**Mycobacterium tuberculosis glyA2 (Serine hydroxymethyltransferase 2)**

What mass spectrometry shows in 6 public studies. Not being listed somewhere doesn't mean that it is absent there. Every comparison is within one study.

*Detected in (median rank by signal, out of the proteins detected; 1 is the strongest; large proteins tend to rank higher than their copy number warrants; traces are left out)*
* cultured cells; rank 1400 of 2500 (4 studies, 1000 to 1600)

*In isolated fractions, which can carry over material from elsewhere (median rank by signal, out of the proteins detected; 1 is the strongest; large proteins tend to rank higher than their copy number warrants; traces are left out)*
* cultured cells, culture medium; rank 120 of 780 (1 study)

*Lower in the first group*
* corramycin (0.125x MIC, 5 d) vs DMSO [Mycobacterium tuberculosis H37Ra cells grown in 7H9 medium with OADC]: 1.7× (n=4)